Title: kdsB (3-deoxy-manno-octulosonate cytidylyltransferase), Pseudomonas aeruginosa

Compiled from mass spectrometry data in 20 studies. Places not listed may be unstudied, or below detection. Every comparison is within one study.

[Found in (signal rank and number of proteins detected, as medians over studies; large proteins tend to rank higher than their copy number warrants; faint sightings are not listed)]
- cultured cells (Pseudomonas aeruginosa with Pseudomonas phage WCHPA-P1): rank 620 of 3400 (1 study)
- cultured cells (Pseudomonas aeruginosa with Pseudomonas phage phiKZ): rank 740 of 3000 (2 studies, 600 to 880)
- cultured cells: rank 950 of 2800 (17 studies, middle half 720 to 1100)
- pellicle biofilm: rank 890 of 1800 (1 study)
- intracellular in epithelial cells (Pseudomonas aeruginosa with Homo sapiens): rank 2000 of 4200 (1 study)

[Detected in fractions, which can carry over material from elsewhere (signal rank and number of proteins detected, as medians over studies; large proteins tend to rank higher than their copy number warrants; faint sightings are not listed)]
- cultured cells, soluble fraction: rank 650 of 2200 (1 study)

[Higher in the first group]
- hydrogen peroxide (2 h) vs untreated 2 h control — Pseudomonas aeruginosa clinical isolate LESB58 grown in cation-adjusted Mueller-Hinton broth — 2.1-fold (n=4)
- oxaborole-resistant mutant 5 vs wild type — Pseudomonas aeruginosa cultured in LB medium to early stationary phase — 1.6-fold (n=4)
- oxaborole-resistant mutant 10 vs wild type — Pseudomonas aeruginosa cultured in LB medium to early stationary phase — 1.6-fold (n=4)
- oxaborole-resistant mutant 11 vs wild type — Pseudomonas aeruginosa cultured in LB medium to early stationary phase — 1.6-fold (n=4)
- nutrient-replete growth vs 48 h nitrogen starvation — Pseudomonas aeruginosa UCBPP-PA14 cells in MOPS minimal medium — 1.5-fold (n=4)

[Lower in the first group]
- carbenicillin (4 h) vs untreated 4 h control — Pseudomonas aeruginosa clinical isolate LESB58 grown in cation-adjusted Mueller-Hinton broth — 1.8-fold (n=4)